MSMEG_0593 (LUD domain-containing protein), Mycolicibacterium smegmatis

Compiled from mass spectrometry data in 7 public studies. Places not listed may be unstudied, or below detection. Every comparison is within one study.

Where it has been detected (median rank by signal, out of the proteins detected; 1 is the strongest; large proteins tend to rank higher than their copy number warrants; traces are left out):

cultured cells: rank 1400 of 2800 (7 studies, 470 to 1600)

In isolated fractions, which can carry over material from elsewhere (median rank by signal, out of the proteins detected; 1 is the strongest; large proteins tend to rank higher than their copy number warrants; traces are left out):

cultured cells, ribosomes: rank 830 of 3100 (1 study)

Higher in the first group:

altRP complement vs ΔaltRP mutant, both zinc-limited, in Mycolicibacterium smegmatis mc2155 altRP deletion mutant complemented with altRP in trans cultures vs Mycolicibacterium smegmatis mc2155 altRP operon deletion mutant cultures: 40-fold (n=3)
heat shock 45 °C for 3 h vs 37 °C, wild type, in Mycolicibacterium smegmatis MC2 155 cultures grown in 7H9 medium: 1.6-fold (n=3)